## RHTO_03757 (Phospho-2-dehydro-3-deoxyheptonate aldolase), Rhodotorula toruloides

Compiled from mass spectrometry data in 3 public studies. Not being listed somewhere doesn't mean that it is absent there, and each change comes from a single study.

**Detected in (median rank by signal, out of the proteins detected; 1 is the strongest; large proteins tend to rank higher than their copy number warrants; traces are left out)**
cultured cells: #310 of 2800 (3 studies, 280 to 430)

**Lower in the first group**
120 h stationary phase vs 48 h exponential phase — Rhodotorula toruloides cells grown on xylose in batch bioreactors — 1.6x (n=3)
168 h late stationary phase vs 48 h exponential phase — Rhodotorula toruloides cells grown on xylose in batch bioreactors — 1.6x (n=3)